**Unc-45 myosin chaperone A (UNC45A) in Sus scrofa [A0A5G2QDF5]**

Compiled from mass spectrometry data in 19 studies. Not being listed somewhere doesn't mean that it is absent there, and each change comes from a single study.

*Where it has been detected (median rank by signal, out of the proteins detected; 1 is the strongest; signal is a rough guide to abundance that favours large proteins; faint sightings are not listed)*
* breast	rank 280 of 2200 (1 study)
* artery	rank 310 of 2100 (1 study)
* pancreatic ductal organoids	rank 1000 of 8300 (1 study)
* endometrium	rank 1100 of 5100 (1 study)
* anterior pituitary cells	rank 1300 of 6400 (1 study)
* granulosa cells	rank 1000 of 3700 (2 studies, 380 to 1700)
* IPEC-J2 cells	rank 770 of 2000 (1 study)
* lung lower lobe	rank 1300 of 3200 (1 study)
* lung upper lobe	rank 1300 of 2900 (1 study)
* liver	rank 1800 of 5600 (1 study)
* stomach fundus	rank 1200 of 2400 (1 study)
* IPEC-J2 cells (Sus scrofa with Salmonella enterica)	rank 1100 of 2100 (1 study)
* pancreas	rank 2100 of 6500 (2 studies, 1500 to 2700)
* lung	rank 1700 of 4200 (2 studies, 1400 to 2100)
* kidney	rank 1600 of 3300 (1 study)
* duodenum	rank 1800 of 3500 (1 study)
* proximal colon	rank 1800 of 3500 (1 study)
* stomach pylorus	rank 1800 of 3000 (1 study)
* peripheral blood mononuclear cells	rank 1800 of 2800 (1 study)
* lung	rank 2300 of 4600 (1 study)
* caudate nucleus	rank 2500 of 5100 (1 study)
* ileum	rank 2000 of 3300 (1 study)
* cerebral cortex	rank 2800 of 4600 (1 study)
* right ventricle	rank 3500 of 5000 (1 study)
* left atrium	rank 3600 of 5200 (1 study)

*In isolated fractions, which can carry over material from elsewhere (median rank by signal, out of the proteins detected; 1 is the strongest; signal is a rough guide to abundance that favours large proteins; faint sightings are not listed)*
* breast, decellularized extracellular matrix	rank 44 of 1300 (1 study)
* artery, decellularized extracellular matrix	rank 380 of 2400 (1 study)